Polar metabolites in mouse erythroleukemia (MEL) cells grown in folate-replete medium

Mouse erythroleukemia (MEL) cells are an erythroid progenitor-like line that can be induced to make hemoglobin. Here they were kept for eight days in RPMI medium with 2,000 nM folic acid, a folate-replete condition, and their water-soluble metabolites were extracted in cold methanol and measured by targeted HILIC LC-MS. This is the reference state for experiments that lower folate, the vitamin that carries one-carbon units for purine, thymidylate and methionine synthesis.

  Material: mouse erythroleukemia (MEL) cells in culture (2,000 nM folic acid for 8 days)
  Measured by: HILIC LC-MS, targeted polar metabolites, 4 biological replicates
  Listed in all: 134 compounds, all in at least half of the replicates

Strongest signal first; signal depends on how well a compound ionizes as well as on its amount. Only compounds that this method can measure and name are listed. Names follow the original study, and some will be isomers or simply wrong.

| rank | metabolite | seen in |
| --- | --- | --- |
| 1 | Phosphocholine | 4/4 |
| 2 | Glycerophosphocholine | 4/4 |
| 3 | Proline | 4/4 |
| 4 | Glutamine | 4/4 |
| 5 | Glutathione | 4/4 |
| 6 | Lactic acid | 4/4 |
| 7 | Glutamic acid | 4/4 |
| 8 | Arginine | 4/4 |
| 9 | Malic acid | 4/4 |
| 10 | Citric acid | 4/4 |
| 11 | Asparagine | 4/4 |
| 12 | ATP | 4/4 |
| 13 | NAD+ | 4/4 |
| 14 | 2-Hydroxyglutaric acid | 4/4 |
| 15 | Isoleucine | 4/4 |
| 16 | Leucine | 4/4 |
| 17 | Pantothenic acid | 4/4 |
| 18 | Nicotinamide | 4/4 |
| 19 | Histidine | 4/4 |
| 20 | Tyrosine | 4/4 |
| 21 | S-Adenosylmethionine | 4/4 |
| 22 | Alanine | 4/4 |
| 23 | Pyridoxine | 4/4 |
| 24 | UTP | 4/4 |
| 25 | Aspartic acid | 4/4 |
| 26 | Itaconic acid | 4/4 |
| 27 | Methionine | 4/4 |
| 28 | UDP-N-acetylglucosamine | 4/4 |
| 29 | Palmitic acid | 4/4 |
| 30 | Hydroxyproline or 5-Aminolevulinic acid | 4/4 |
| 31 | Carnitine | 4/4 |
| 32 | Glutathione disulfide | 4/4 |
| 33 | Fumaric acid | 4/4 |
| 34 | Threonine | 4/4 |
| 35 | 3-Methyl-2-oxopentanoic acid | 4/4 |
| 36 | Fructose 6-phosphate or Glucose 1-phosphate | 4/4 |
| 37 | UDP-hexose | 4/4 |
| 38 | Glucose 6-phosphate | 4/4 |
| 39 | Sedoheptulose 7-phosphate | 4/4 |
| 40 | ADP | 4/4 |
| 41 | Choline | 4/4 |
| 42 | CTP | 4/4 |
| 43 | GTP | 4/4 |
| 44 | Phenylalanine | 4/4 |
| 45 | Fructose 1,6-bisphosphate | 4/4 |
| 46 | ADMA | 4/4 |
| 47 | cis-Aconitic acid | 4/4 |
| 48 | Betaine | 4/4 |
| 49 | Argininosuccinic acid | 4/4 |
| 50 | myo-Inositol | 4/4 |
| 51 | AMP | 4/4 |
| 52 | CAR 2:0 | 4/4 |
| 53 | 3-Phosphoglyceric acid | 4/4 |
| 54 | beta-Alanine | 4/4 |
| 55 | Succinic acid | 4/4 |
| 56 | AICAR | 4/4 |
| 57 | Biotin | 4/4 |
| 58 | Guanine | 4/4 |
| 59 | Cytosine | 4/4 |
| 60 | CAR 4:0 | 4/4 |
| 61 | Dihydroxyacetone phosphate | 4/4 |
| 62 | Tryptophan | 4/4 |
| 63 | 5'-Methylthioadenosine | 4/4 |
| 64 | N-Acetylserine | 4/4 |
| 65 | Pyruvic acid | 4/4 |
| 66 | Glycine | 4/4 |
| 67 | N-Acetylglutamine | 4/4 |
| 68 | Acetyl-CoA | 4/4 |
| 69 | Phosphoenolpyruvic acid | 4/4 |
| 70 | dCTP | 4/4 |
| 71 | CAR 3:0 | 4/4 |
| 72 | UDP | 4/4 |
| 73 | Lysine | 4/4 |
| 74 | Glycineamide ribonucleotide | 4/4 |
| 75 | Pyridoxal | 4/4 |
| 76 | NADP+ | 4/4 |
| 77 | Methionine sulfoxide | 4/4 |
| 78 | Hypoxanthine | 4/4 |
| 79 | Creatine | 4/4 |
| 80 | IMP | 4/4 |
| 81 | Uracil | 4/4 |
| 82 | Urocanic acid | 4/4 |
| 83 | Glucose | 4/4 |
| 84 | Glyceric acid | 4/4 |
| 85 | GDP | 4/4 |
| 86 | NADH | 4/4 |
| 87 | Deoxycytidine | 4/4 |
| 88 | S-Adenosylhomocysteine | 4/4 |
| 89 | Coenzyme A | 4/4 |
| 90 | Ornithine | 4/4 |
| 91 | N-Formylmethionine | 4/4 |
| 92 | Cystine | 4/4 |
| 93 | Lipoic acid | 4/4 |
| 94 | 6-Phosphogluconic acid | 4/4 |
| 95 | Serine | 4/4 |
| 96 | N-Acetylglutamic acid | 4/4 |
| 97 | PRPP | 4/4 |
| 98 | CDP | 4/4 |
| 99 | N-Acetyllysine | 4/4 |
| 100 | dTTP | 4/4 |
| 101 | Inosine | 4/4 |
| 102 | FAD | 4/4 |
| 103 | Cytidine | 4/4 |
| 104 | Kynurenine | 4/4 |
| 105 | Ribose 1-phosphate | 4/4 |
| 106 | 2-Oxoisovaleric acid | 4/4 |
| 107 | Succinyl-CoA | 4/4 |
| 108 | dATP | 4/4 |
| 109 | 2,3-Bisphosphoglyceric acid | 4/4 |
| 110 | UMP | 4/4 |
| 111 | Picolinic acid | 4/4 |
| 112 | Nicotinic acid | 4/4 |
| 113 | Creatinine | 4/4 |
| 114 | N-Acetylmethionine | 4/4 |
| 115 | Cystathionine | 4/4 |
| 116 | Erythrose 4-phosphate | 4/4 |
| 117 | 3-Hydroxybutyric acid | 4/4 |
| 118 | 2-Hydroxybutyric acid | 4/4 |
| 119 | Sorbitol | 4/4 |
| 120 | GMP | 4/4 |
| 121 | CMP | 4/4 |
| 122 | cAMP | 4/4 |
| 123 | Phosphoethanolamine | 4/4 |
| 124 | Pseudouridine | 4/4 |
| 125 | Hypotaurine | 4/4 |
| 126 | Glycerol 3-phosphate | 4/4 |
| 127 | dUMP | 4/4 |
| 128 | 4-Hydroxyphenylpyruvic acid | 4/4 |
| 129 | Quinolinic acid | 3/4 |
| 130 | N-Acetylcysteine | 4/4 |
| 131 | Guanosine | 4/4 |
| 132 | NADPH | 4/4 |
| 133 | Xanthine | 4/4 |
| 134 | Xanthosine | 4/4 |

Choline-head-group metabolites, phosphocholine and glycerophosphocholine, give some of the strongest signals, along with glutamine, glutathione and lactate. Signal size also reflects ionisation efficiency, so ranks between different compounds are only a rough guide.